# SCO4774 – glycerol-3-phosphate dehydrogenase in Streptomyces coelicolor

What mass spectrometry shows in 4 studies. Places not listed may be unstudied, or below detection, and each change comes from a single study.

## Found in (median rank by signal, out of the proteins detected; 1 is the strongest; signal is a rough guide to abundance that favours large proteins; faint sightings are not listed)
- cultured cells	#670 of 1900 (4 studies, 370 to 1200)

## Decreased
- strain 2H1I vs wild type [Streptomyces coelicolor colonies grown on SFM agar]: 6.1× (n=3)
- strain 9H1A vs wild type [Streptomyces coelicolor colonies grown on SFM agar]: 6.8× (n=3)